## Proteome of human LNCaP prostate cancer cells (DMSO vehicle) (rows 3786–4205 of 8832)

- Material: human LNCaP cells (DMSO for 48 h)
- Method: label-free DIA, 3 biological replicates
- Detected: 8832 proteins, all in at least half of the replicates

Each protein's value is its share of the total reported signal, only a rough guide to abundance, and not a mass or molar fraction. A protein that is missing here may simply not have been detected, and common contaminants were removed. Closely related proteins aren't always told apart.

| symbol | description | amount (ppm) |
| --- | --- | --- |
| YJU2 | Splicing factor YJU2 | 32 |
| RIPK1 | Receptor-interacting serine/threonine-protein kinase 1 | 32 |
| AFDN | Afadin | 32 |
| EPN3 | Epsin-3 | 32 |
| RHBDD3 | Rhomboid domain-containing protein 3 | 32 |
| MED12 | Mediator of RNA polymerase II transcription subunit 12 | 32 |
| HUS1 | Checkpoint protein HUS1 | 32 |
| NTMT1 | N-terminal Xaa-Pro-Lys N-methyltransferase 1 | 32 |
| ASCC1 | Activating signal cointegrator 1 complex subunit 1 | 32 |
| LENG9 | Leukocyte receptor cluster member 9 | 32 |
| MRPS14 | Small ribosomal subunit protein uS14m | 32 |
| CDC16 | Cell division cycle protein 16 homolog | 32 |
| BPGM | Bisphosphoglycerate mutase | 32 |
| PHC2 | Polyhomeotic-like protein 2 | 32 |
| C19orf25 | UPF0449 protein C19orf25 | 32 |
| KNOP1 | Lysine-rich nucleolar protein 1 | 32 |
| EXOSC5 | Exosome complex component RRP46 | 32 |
| TOR1AIP2 | Torsin-1A-interacting protein 2 | 32 |
| SBF1 | Myotubularin-related protein 5 | 32 |
| NAA35 | N-alpha-acetyltransferase 35, NatC auxiliary subunit | 32 |
| CTCF | Transcriptional repressor CTCF | 32 |
| MANSC1 | MANSC domain-containing protein 1 | 32 |
| RPS6KB1 | Ribosomal protein S6 kinase beta-1 | 31 |
| UBP1 | Upstream-binding protein 1 | 31 |
| FBXO7 | F-box only protein 7 | 31 |
| ESRP2 | Epithelial splicing regulatory protein 2 | 31 |
| ATRN | Attractin | 31 |
| ITFG1 | T-cell immunomodulatory protein | 31 |
| CBX8 | Chromobox protein homolog 8 | 31 |
| TUT4 | Terminal uridylyltransferase 4 | 31 |
| PMF1 | Polyamine-modulated factor 1 | 31 |
| RFX3 | Transcription factor RFX3 | 31 |
| ORC4 | Origin recognition complex subunit 4 | 31 |
| CDKAL1 | Threonylcarbamoyladenosine tRNA methylthiotransferase | 31 |
| POLR3E | DNA-directed RNA polymerase III subunit RPC5 | 31 |
| PKP4 | Plakophilin-4 | 31 |
| HOGA1 | 4-hydroxy-2-oxoglutarate aldolase, mitochondrial | 31 |
| APIP | Methylthioribulose-1-phosphate dehydratase | 31 |
| SYNGR1 | Synaptogyrin-1 | 31 |
| MRPS12 | Small ribosomal subunit protein uS12m | 31 |
| SHC1 | SHC-transforming protein 1 | 31 |
| GCHFR | GTP cyclohydrolase 1 feedback regulatory protein | 31 |
| EXOC8 | Exocyst complex component 8 | 31 |
| TRRAP | Transformation/transcription domain-associated protein | 31 |
| PCMTD2 | Protein-L-isoaspartate O-methyltransferase domain-containing protein 2 | 31 |
| SLC39A10 | Zinc transporter ZIP10 | 31 |
| RAB43 | Ras-related protein Rab-43 | 31 |
| CCDC117 | Coiled-coil domain-containing protein 117 | 31 |
| CRADD | Death domain-containing protein CRADD | 31 |
| PPP2R2D | Serine/threonine-protein phosphatase 2A 55 kDa regulatory subunit B delta isoform | 31 |
| ACAD10 | Acyl-CoA dehydrogenase family member 10 | 31 |
| SPC24 | Kinetochore protein Spc24 | 31 |
| HSP90AA2P | Heat shock protein HSP 90-alpha A2 | 31 |
| ALG10 | Dol-P-Glc:Glc(2)Man(9)GlcNAc(2)-PP-Dol alpha-1,2-glucosyltransferase | 31 |
| BLOC1S6 | Biogenesis of lysosome-related organelles complex 1 subunit 6 | 31 |
| NEPRO | Nucleolus and neural progenitor protein | 31 |
| NRP1 | Neuropilin-1 | 31 |
| GCLC | Glutamate--cysteine ligase catalytic subunit | 31 |
| APP | Amyloid-beta precursor protein | 31 |
| CHMP2B | Charged multivesicular body protein 2b | 31 |
| ZC3H8 | Zinc finger CCCH domain-containing protein 8 | 31 |
| PPWD1 | Peptidylprolyl isomerase domain and WD repeat-containing protein 1 | 31 |
| MYO5A | Unconventional myosin-Va | 31 |
| CPTP | Ceramide-1-phosphate transfer protein | 31 |
| GIT1 | ARF GTPase-activating protein GIT1 | 31 |
| YLPM1 | YLP motif-containing protein 1 | 31 |
| PIK3CB | Phosphatidylinositol 4,5-bisphosphate 3-kinase catalytic subunit beta isoform | 31 |
| MRPL30 | Large ribosomal subunit protein uL30m | 31 |
| DGKH | Diacylglycerol kinase eta | 31 |
| RBM45 | RNA-binding protein 45 | 31 |
| NELFA | Negative elongation factor A | 31 |
| STARD7 | StAR-related lipid transfer protein 7, mitochondrial | 31 |
| ACBD5 | Acyl-CoA-binding domain-containing protein 5 | 31 |
| TRAF2 | TNF receptor-associated factor 2 | 31 |
| GPN1 | GPN-loop GTPase 1 | 31 |
| MRPL55 | Large ribosomal subunit protein mL55 | 31 |
| NRAS | GTPase NRas | 30 |
| FCSK | L-fucose kinase | 30 |
| ITM2B | Integral membrane protein 2B | 30 |
| SLC39A7 | Zinc transporter SLC39A7 | 30 |
| ZBTB10 | Zinc finger and BTB domain-containing protein 10 | 30 |
| XPO6 | Exportin-6 | 30 |
| ZDHHC12 | Palmitoyltransferase ZDHHC12 | 30 |
| BAZ1A | Bromodomain adjacent to zinc finger domain protein 1A | 30 |
| RAB12 | Ras-related protein Rab-12 | 30 |
| OSGEPL1 | tRNA N6-adenosine threonylcarbamoyltransferase, mitochondrial | 30 |
| HDDC2 | 5'-deoxynucleotidase HDDC2 | 30 |
| CARMIL1 | F-actin-uncapping protein LRRC16A | 30 |
| COMMD6 | COMM domain-containing protein 6 | 30 |
| ZNF512 | Zinc finger protein 512 | 30 |
| SLC12A9 | Solute carrier family 12 member 9 | 30 |
| PNKP | Bifunctional polynucleotide phosphatase/kinase | 30 |
| RAB32 | Ras-related protein Rab-32 | 30 |
| AURKB | Aurora kinase B | 30 |
| TRAPPC2/TRAPPC2B | Trafficking protein particle complex subunit 2 | 30 |
| RAB17 | Ras-related protein Rab-17 | 30 |
| MAGT1 | Dolichyl-diphosphooligosaccharide--protein glycosyltransferase subunit MAGT1 | 30 |
| RBM7 | RNA-binding protein 7 | 30 |
| BPTF | Nucleosome-remodeling factor subunit BPTF | 30 |
| DSCC1 | Sister chromatid cohesion protein DCC1 | 30 |
| UBE2E2 | Ubiquitin-conjugating enzyme E2 E2 | 30 |
| TBCEL | Tubulin-specific chaperone cofactor E-like protein | 30 |
| ROMO1 | Reactive oxygen species modulator 1 | 30 |
| NCS1 | Neuronal calcium sensor 1 | 30 |
| EIF4EBP2 | Eukaryotic translation initiation factor 4E-binding protein 2 | 30 |
| PLEKHA7 | Pleckstrin homology domain-containing family A member 7 | 30 |
| SAPCD2 | Suppressor APC domain-containing protein 2 | 30 |
| CLP1 | Polyribonucleotide 5'-hydroxyl-kinase Clp1 | 30 |
| STX7 | Syntaxin-7 | 30 |
| RIOK2 | Serine/threonine-protein kinase RIO2 | 30 |
| KLHL42 | Kelch-like protein 42 | 30 |
| ZNF24 | Zinc finger protein 24 | 30 |
| ACYP2 | Acylphosphatase-2 | 30 |
| TRMT11 | tRNA (guanine(10)-N(2))-methyltransferase TRMT11 | 30 |
| TMEM97 | Sigma intracellular receptor 2 | 30 |
| QPCTL | Glutaminyl-peptide cyclotransferase-like protein | 30 |
| DNAAF2 | Protein kintoun | 30 |
| ARHGEF10 | Rho guanine nucleotide exchange factor 10 | 30 |
| ARHGAP5 | Rho GTPase-activating protein 5 | 30 |
| MYD88 | Myeloid differentiation primary response protein MyD88 | 30 |
| ZBTB7B | Zinc finger and BTB domain-containing protein 7B | 30 |
| PHKA2 | Phosphorylase b kinase regulatory subunit alpha, liver isoform | 30 |
| INTS10 | Integrator complex subunit 10 | 30 |
| CHMP1A | Charged multivesicular body protein 1a | 30 |
| STARD10 | START domain-containing protein 10 | 30 |
| PIK3C2B | Phosphatidylinositol 4-phosphate 3-kinase C2 domain-containing subunit beta | 30 |
| CCNK | Cyclin-K | 30 |
| PHF8 | Histone lysine demethylase PHF8 | 30 |
| MFSD5 | Molybdate-anion transporter | 30 |
| STX6 | Syntaxin-6 | 30 |
| ISCA2 | Iron-sulfur cluster assembly 2 homolog, mitochondrial | 30 |
| CCDC127 | Coiled-coil domain-containing protein 127 | 30 |
| TRAPPC11 | Trafficking protein particle complex subunit 11 | 30 |
| XXYLT1 | Xyloside xylosyltransferase 1 | 30 |
| MTMR1 | Phosphatidylinositol-3-phosphate phosphatase MTMR1 | 29 |
| FOXP1 | Forkhead box protein P1 | 29 |
| WDR73 | Integrator complex assembly factor WDR73 | 29 |
| HERC4 | Probable E3 ubiquitin-protein ligase HERC4 | 29 |
| YY1 | Transcriptional repressor protein YY1 | 29 |
| MFN1 | Mitofusin-1 | 29 |
| HELLS | Lymphoid-specific helicase | 29 |
| UCKL1 | Uridine-cytidine kinase-like 1 | 29 |
| PPP1R2 | Protein phosphatase inhibitor 2 | 29 |
| MAEA | E3 ubiquitin-protein transferase MAEA | 29 |
| FAM241B | Protein FAM241B | 29 |
| SMYD5 | Protein-lysine N-trimethyltransferase SMYD5 | 29 |
| PDXP | Chronophin | 29 |
| ZIC2 | Zinc finger protein ZIC 2 | 29 |
| PTDSS2 | Phosphatidylserine synthase 2 | 29 |
| POMGNT2 | Protein O-linked-mannose beta-1,4-N-acetylglucosaminyltransferase 2 | 29 |
| TMTC3 | Protein O-mannosyl-transferase TMTC3 | 29 |
| CANT1 | Soluble calcium-activated nucleotidase 1 | 29 |
| SUGP1 | SURP and G-patch domain-containing protein 1 | 29 |
| MCCC1 | Methylcrotonoyl-CoA carboxylase subunit alpha, mitochondrial | 29 |
| ELP4 | Elongator complex protein 4 | 29 |
| RBFOX2 | RNA binding protein fox-1 homolog 2 | 29 |
| PRKAR1B | cAMP-dependent protein kinase type I-beta regulatory subunit | 29 |
| ARFGEF2 | Brefeldin A-inhibited guanine nucleotide-exchange protein 2 | 29 |
| USP22 | Ubiquitin carboxyl-terminal hydrolase 22 | 29 |
| EP400 | E1A-binding protein p400 | 29 |
| PIK3R2 | Phosphatidylinositol 3-kinase regulatory subunit beta | 29 |
| TRMU | Mitochondrial tRNA-specific 2-thiouridylase 1 | 29 |
| B2M | Beta-2-microglobulin | 29 |
| USP48 | Ubiquitin carboxyl-terminal hydrolase 48 | 29 |
| RACGAP1 | Rac GTPase-activating protein 1 | 29 |
| CTSA | Lysosomal protective protein | 29 |
| DCAF1 | DDB1- and CUL4-associated factor 1 | 29 |
| TSC2 | Tuberin | 29 |
| SUMF1 | Formylglycine-generating enzyme | 29 |
| RTN4IP1 | NAD(P)H oxidoreductase RTN4IP1, mitochondrial | 29 |
| MKKS | Alternative protein MKKS | 29 |
| HEATR5B | HEAT repeat-containing protein 5B | 29 |
| LUC7L | Putative RNA-binding protein Luc7-like 1 | 29 |
| SH3BGRL2 | SH3 domain-binding glutamic acid-rich-like protein 2 | 29 |
| MT-ND5 | NADH-ubiquinone oxidoreductase chain 5 | 29 |
| NCOR2 | Nuclear receptor corepressor 2 | 29 |
| SSH3 | Protein phosphatase Slingshot homolog 3 | 29 |
| AGTPBP1 | Cytosolic carboxypeptidase 1 | 29 |
| HLCS | Biotin--protein ligase | 29 |
| ARHGEF1 | Rho guanine nucleotide exchange factor 1 | 28 |
| IPO13 | Importin-13 | 28 |
| GOLT1B | Vesicle transport protein GOT1B | 28 |
| ATP8B1 | Phospholipid-transporting ATPase IC | 28 |
| DUSP3 | Dual specificity protein phosphatase 3 | 28 |
| STRN | Striatin | 28 |
| CTDNEP1 | CTD nuclear envelope phosphatase 1 | 28 |
| EXOG | Nuclease EXOG, mitochondrial | 28 |
| IRF2BP1 | Interferon regulatory factor 2-binding protein 1 | 28 |
| POLR3D | DNA-directed RNA polymerase III subunit RPC4 | 28 |
| BCL7B | B-cell CLL/lymphoma 7 protein family member B | 28 |
| SEPTIN6 | Septin-6 | 28 |
| SIPA1L1 | Signal-induced proliferation-associated 1-like protein 1 | 28 |
| EZH2 | Histone-lysine N-methyltransferase EZH2 | 28 |
| SPOUT1 | 28S rRNA (uridine-N(3))-methyltransferase | 28 |
| BRAF | Serine/threonine-protein kinase B-raf | 28 |
| DNAAF10 | Dynein axonemal assembly factor 10 | 28 |
| ANKRD52 | Serine/threonine-protein phosphatase 6 regulatory ankyrin repeat subunit C | 28 |
| ARL6 | ADP-ribosylation factor-like protein 6 | 28 |
| GSKIP | GSK3B-interacting protein | 28 |
| SP100 | Nuclear autoantigen Sp-100 | 28 |
| ERCC4 | DNA repair endonuclease XPF | 28 |
| FYCO1 | FYVE and coiled-coil domain-containing protein 1 | 28 |
| RANBP10 | Ran-binding protein 10 | 28 |
| KCTD5 | BTB/POZ domain-containing protein KCTD5 | 28 |
| SNX17 | Sorting nexin-17 | 28 |
| DHX8 | ATP-dependent RNA helicase DHX8 | 28 |
| WDR89 | WD repeat-containing protein 89 | 28 |
| LGMN | Legumain | 28 |
| SNX8 | Sorting nexin-8 | 28 |
| TDG | G/T mismatch-specific thymine DNA glycosylase | 28 |
| RTL8C/RTL8B | Retrotransposon Gag-like protein 8C | 28 |
| RNF7 | RING-box protein 2 | 28 |
| MARK3 | MAP/microtubule affinity-regulating kinase 3 | 28 |
| RWDD1 | RWD domain-containing protein 1 | 28 |
| SQLE | Squalene monooxygenase | 28 |
| TRIM3 | Tripartite motif-containing protein 3 | 28 |
| CTU2 | Cytoplasmic tRNA 2-thiolation protein 2 | 28 |
| ZNF330 | Zinc finger protein 330 | 28 |
| MTHFSD | Methenyltetrahydrofolate synthase domain-containing protein | 28 |
| LRRC8A | Volume-regulated anion channel subunit LRRC8A | 28 |
| INTS7 | Integrator complex subunit 7 | 28 |
| BIN3 | Bridging integrator 3 | 28 |
| TMEM245 | Transmembrane protein 245 | 28 |
| ATP6AP2 | Renin receptor | 28 |
| GPATCH4 | G patch domain-containing protein 4 | 28 |
| SLC30A9 | Proton-coupled zinc antiporter SLC30A9, mitochondrial | 28 |
| FNDC10 | Fibronectin type III domain-containing protein 10 | 28 |
| LRRC8D | Volume-regulated anion channel subunit LRRC8D | 28 |
| GGA1 | ADP-ribosylation factor-binding protein GGA1 | 28 |
| GDPD1 | Lysophospholipase D GDPD1 | 28 |
| FN3KRP | Ketosamine-3-kinase | 28 |
| RPS26 | Small ribosomal subunit protein eS26 | 28 |
| DIABLO | Diablo IAP-binding mitochondrial protein | 28 |
| MCEE | Methylmalonyl-CoA epimerase, mitochondrial | 28 |
| COG8 | Conserved oligomeric Golgi complex subunit 8 | 28 |
| ZNF593 | Zinc finger protein 593 | 28 |
| FAM111B | Serine protease FAM111B | 28 |
| DTD2 | D-aminoacyl-tRNA deacylase 2 | 28 |
| CAMSAP2 | Calmodulin-regulated spectrin-associated protein 2 | 27 |
| PPP6R1 | Serine/threonine-protein phosphatase 6 regulatory subunit 1 | 27 |
| NT5C3A | Cytosolic 5'-nucleotidase 3A | 27 |
| MICAL3 | [F-actin]-monooxygenase MICAL3 | 27 |
| ANKRD22 | Ankyrin repeat domain-containing protein 22 | 27 |
| TEX2 | Testis-expressed protein 2 | 27 |
| HDAC6 | Protein deacetylase HDAC6 | 27 |
| AAR2 | Protein AAR2 homolog | 27 |
| PIP4K2A | Phosphatidylinositol 5-phosphate 4-kinase type-2 alpha | 27 |
| MPP7 | MAGUK p55 subfamily member 7 | 27 |
| SFXN4 | Sideroflexin-4 | 27 |
| OSBPL2 | Oxysterol-binding protein-related protein 2 | 27 |
| CHKB | Choline/ethanolamine kinase | 27 |
| FIBP | Acidic fibroblast growth factor intracellular-binding protein | 27 |
| SETMAR | Histone-lysine N-methyltransferase SETMAR | 27 |
| FCF1 | rRNA-processing protein FCF1 homolog | 27 |
| NME7 | Nucleoside diphosphate kinase homolog 7 | 27 |
| NCBP3 | Nuclear cap-binding protein subunit 3 | 27 |
| ABRAXAS2 | BRISC complex subunit Abraxas 2 | 27 |
| ARFRP1 | ADP-ribosylation factor-related protein 1 | 27 |
| TARBP2 | RISC-loading complex subunit TARBP2 | 27 |
| VIRMA | Protein virilizer homolog | 27 |
| WDR26 | WD repeat-containing protein 26 | 27 |
| KBTBD4 | Kelch repeat and BTB domain-containing protein 4 | 27 |
| AP3S1 | AP-3 complex subunit sigma-1 | 27 |
| TSTD1 | Thiosulfate:glutathione sulfurtransferase | 27 |
| VRK2 | Serine/threonine-protein kinase VRK2 | 27 |
| GPR107 | Protein GPR107 | 27 |
| PPP1R13L | RelA-associated inhibitor | 27 |
| ASAP2 | Arf-GAP with SH3 domain, ANK repeat and PH domain-containing protein 2 | 27 |
| FN3K | Fructosamine-3-kinase | 27 |
| DNAJC5 | DnaJ homolog subfamily C member 5 | 27 |
| MGAT1 | Alpha-1,3-mannosyl-glycoprotein 2-beta-N-acetylglucosaminyltransferase | 27 |
| LRRC14 | Leucine-rich repeat-containing protein 14 | 27 |
| POFUT2 | GDP-fucose protein O-fucosyltransferase 2 | 27 |
| TACC2 | Transforming acidic coiled-coil-containing protein 2 | 27 |
| REPS1 | RalBP1-associated Eps domain-containing protein 1 | 27 |
| PI4K2B | Phosphatidylinositol 4-kinase type 2-beta | 27 |
| BAD | Bcl2-associated agonist of cell death | 27 |
| SPAST | Spastin | 27 |
| HMGN5 | High mobility group nucleosome-binding domain-containing protein 5 | 27 |
| ABR | Active breakpoint cluster region-related protein | 27 |
| KCT2 | Keratinocyte-associated transmembrane protein 2 | 27 |
| CCNT1 | Cyclin-T1 | 27 |
| WDFY1 | WD repeat and FYVE domain-containing protein 1 | 27 |
| M6PR | Cation-dependent mannose-6-phosphate receptor | 27 |
| LETMD1 | LETM1 domain-containing protein 1 | 27 |
| VPS11 | Vacuolar protein sorting-associated protein 11 homolog | 27 |
| CHD8 | Chromodomain-helicase-DNA-binding protein 8 | 27 |
| RAPH1 | Ras-associated and pleckstrin homology domains-containing protein 1 | 27 |
| COX7A2L | Cytochrome c oxidase subunit 7A2-like, mitochondrial | 27 |
| PML | Protein PML | 27 |
| PEX16 | Peroxisomal membrane protein PEX16 | 27 |
| SECISBP2L | Selenocysteine insertion sequence-binding protein 2-like | 27 |
| WFS1 | Wolframin | 27 |
| PRUNE1 | Exopolyphosphatase PRUNE1 | 27 |
| ATP6V1F | V-type proton ATPase subunit F | 27 |
| ZNF318 | Zinc finger protein 318 | 27 |
| CST3 | Cystatin-C | 27 |
| SMARCA2 | SWI/SNF-related matrix-associated actin-dependent regulator of chromatin subfamily A member 2 | 27 |
| DTNB | Dystrobrevin beta | 27 |
| WDR47 | WD repeat-containing protein 47 | 27 |
| GSN | Gelsolin | 27 |
| TXNIP | Thioredoxin-interacting protein | 27 |
| SLC41A3 | Solute carrier family 41 member 3 | 26 |
| ARHGAP18 | Rho GTPase-activating protein 18 | 26 |
| RLIG1 | RNA ligase 1 | 26 |
| CDC42BPB | Serine/threonine-protein kinase MRCK beta | 26 |
| EXOC6 | Exocyst complex component 6 | 26 |
| COX19 | Cytochrome c oxidase assembly protein COX19 | 26 |
| CHAF1B | Chromatin assembly factor 1 subunit B | 26 |
| UAP1L1 | UDP-N-acetylhexosamine pyrophosphorylase-like protein 1 | 26 |
| HSF1 | Heat shock factor protein 1 | 26 |
| HMOX1 | Heme oxygenase 1 | 26 |
| UBXN4 | UBX domain-containing protein 4 | 26 |
| WAPL | Wings apart-like protein homolog | 26 |
| BAG2 | BAG family molecular chaperone regulator 2 | 26 |
| CHMP5 | Charged multivesicular body protein 5 | 26 |
| TUBGCP3 | Gamma-tubulin complex component 3 | 26 |
| SYNE2 | Nesprin-2 | 26 |
| TMEM168 | Transmembrane protein 168 | 26 |
| ERLIN1 | Erlin-1 | 26 |
| PHPT1 | 14 kDa phosphohistidine phosphatase | 26 |
| DCAF13 | DDB1- and CUL4-associated factor 13 | 26 |
| LAMC1 | Laminin subunit gamma-1 | 26 |
| ITPRID2 | Protein ITPRID2 | 26 |
| SEL1L | Protein sel-1 homolog 1 | 26 |
| TTC4 | Tetratricopeptide repeat protein 4 | 26 |
| NDUFAF8 | NADH dehydrogenase [ubiquinone] 1 alpha subcomplex assembly factor 8 | 26 |
| AARS2 | Alanine--tRNA ligase, mitochondrial | 26 |
| EHBP1 | EH domain-binding protein 1 | 26 |
| BCAS3 | BCAS3 microtubule associated cell migration factor | 26 |
| MTERF3 | Transcription termination factor 3, mitochondrial | 26 |
| NDUFAF6 | NADH dehydrogenase (ubiquinone) complex I, assembly factor 6 | 26 |
| TMED1 | Transmembrane emp24 domain-containing protein 1 | 26 |
| GINS4 | DNA replication complex GINS protein SLD5 | 26 |
| ASF1B | Histone chaperone ASF1B | 26 |
| TTC21B | Tetratricopeptide repeat protein 21B | 26 |
| CCNL1 | Cyclin-L1 | 26 |
| BLOC1S1 | Biogenesis of lysosome-related organelles complex 1 subunit 1 | 26 |
| ARMH3 | Armadillo-like helical domain-containing protein 3 | 26 |
| FAM76A | Protein FAM76A | 26 |
| NDC1 | Nucleoporin NDC1 | 26 |
| MRPL48 | Large ribosomal subunit protein mL48 | 26 |
| KIAA0930 | Uncharacterized protein KIAA0930 | 26 |
| CTTNBP2NL | CTTNBP2 N-terminal-like protein | 26 |
| FADS1 | Acyl-CoA (8-3)-desaturase | 26 |
| TMEM43 | Transmembrane protein 43 | 26 |
| GRIPAP1 | GRIP1-associated protein 1 | 26 |
| LMAN2L | VIP36-like protein | 26 |
| RABGGTB | Geranylgeranyl transferase type-2 subunit beta | 26 |
| FBXL18 | F-box/LRR-repeat protein 18 | 26 |
| SUFU | Suppressor of fused homolog | 26 |
| GPX8 | Probable glutathione peroxidase 8 | 26 |
| HS1BP3 | HCLS1-binding protein 3 | 26 |
| NQO2 | Ribosyldihydronicotinamide dehydrogenase [quinone] | 26 |
| NDUFAF1 | Complex I intermediate-associated protein 30, mitochondrial | 26 |
| SLC67A1 | Solute carrier family 67 member A1 | 26 |
| TERF2IP | Telomeric repeat-binding factor 2-interacting protein 1 | 26 |
| RARS2 | Probable arginine--tRNA ligase, mitochondrial | 26 |
| TARBP1 | tRNA (guanosine(18)-2'-O)-methyltransferase TARBP1 | 26 |
| ITSN1 | Intersectin-1 | 26 |
| GNAI1 | Guanine nucleotide-binding protein G(i) subunit alpha-1 | 26 |
| RAI14 | Ankycorbin | 26 |
| HOOK3 | Protein Hook homolog 3 | 26 |
| IQSEC1 | IQ motif and SEC7 domain-containing protein 1 | 26 |
| URI1 | Unconventional prefoldin RPB5 interactor 1 | 26 |
| TPX2 | Targeting protein for Xklp2 | 26 |
| TBC1D1 | TBC1 domain family member 1 | 26 |
| ANKRD13A | Ankyrin repeat domain-containing protein 13A | 26 |
| TRIP4 | Activating signal cointegrator 1 | 26 |
| VPS52 | Vacuolar protein sorting-associated protein 52 homolog | 26 |
| CRELD1 | Protein disulfide isomerase CRELD1 | 26 |
| CHAC2 | Glutathione-specific gamma-glutamylcyclotransferase 2 | 26 |
| HTATIP2 | Protein HTATIP2 | 26 |
| SMARCD1 | SWI/SNF-related matrix-associated actin-dependent regulator of chromatin subfamily D member 1 | 26 |
| AGPAT3 | 1-acyl-sn-glycerol-3-phosphate acyltransferase gamma | 26 |
| PQBP1 | Polyglutamine-binding protein 1 | 26 |
| UGT2B15 | UDP-glucuronosyltransferase 2B15 | 26 |
| LPAR2 | Lysophosphatidic acid receptor 2 | 26 |
| TIMM21 | Mitochondrial import inner membrane translocase subunit Tim21 | 26 |
| ACOT8 | Acyl-coenzyme A thioesterase 8 | 26 |
| KLC4 | Kinesin light chain 4 | 26 |
| ERGIC3 | Endoplasmic reticulum-Golgi intermediate compartment protein 3 | 26 |
| PIK3R1 | Phosphatidylinositol 3-kinase regulatory subunit alpha | 26 |
| WDR81 | WD repeat-containing protein 81 | 25 |
| CDAN1 | Codanin-1 | 25 |
| PRC1 | Protein regulator of cytokinesis 1 | 25 |
| PSEN1 | Presenilin-1 | 25 |
| TAOK1 | Serine/threonine-protein kinase TAO1 | 25 |
| TTC12 | Tetratricopeptide repeat protein 12 | 25 |
| CRYZL1 | Quinone oxidoreductase-like protein 1 | 25 |
| EPG5 | Ectopic P granules protein 5 homolog | 25 |
| KCNMA1 | Calcium-activated potassium channel subunit alpha-1 | 25 |
| THADA | tRNA (32-2'-O)-methyltransferase regulator THADA | 25 |
| VPS33B | Vacuolar protein sorting-associated protein 33B | 25 |
| SERINC1 | Serine incorporator 1 | 25 |
| VIPAS39 | Spermatogenesis-defective protein 39 homolog | 25 |
| LRRFIP2 | Leucine-rich repeat flightless-interacting protein 2 | 25 |
| P2RX4 | P2X purinoceptor 4 | 25 |
| SH3BP1 | SH3 domain-binding protein 1 | 25 |
| PPCDC | Phosphopantothenoylcysteine decarboxylase | 25 |
| UBE2J2 | Ubiquitin-conjugating enzyme E2 J2 | 25 |
| ZNF830 | Zinc finger protein 830 | 25 |
| XPR1 | Solute carrier family 53 member 1 | 25 |
| RPUSD3 | Mitochondrial mRNA pseudouridine synthase RPUSD3 | 25 |
| WARS2 | Tryptophan--tRNA ligase, mitochondrial | 25 |
| BLOC1S4 | Biogenesis of lysosome-related organelles complex 1 subunit 4 | 25 |
| WAC | WW domain-containing adapter protein with coiled-coil | 25 |
| SLC5A6 | Sodium-dependent multivitamin transporter | 25 |
| RRN3 | RNA polymerase I-specific transcription initiation factor RRN3 | 25 |
| PTPN12 | Tyrosine-protein phosphatase non-receptor type 12 | 25 |
| HSD3B7 | 3 beta-hydroxysteroid dehydrogenase type 7 | 25 |
| TAF9 | Transcription initiation factor TFIID subunit 9 | 25 |
| HIP1 | Huntingtin-interacting protein 1 | 25 |
| HDDC3 | Guanosine-3',5'-bis(diphosphate) 3'-pyrophosphohydrolase MESH1 | 25 |
| GRTP1 | Growth hormone-regulated TBC protein 1 | 25 |
| WWC3 | Protein WWC3 | 25 |
| P4HTM | Transmembrane prolyl 4-hydroxylase | 25 |
| DUS1L | tRNA-dihydrouridine(16/17) synthase [NAD(P)(+)]-like | 25 |
| LMF2 | Lipase maturation factor 2 | 25 |
| RPP14 | Ribonuclease P protein subunit p14 | 25 |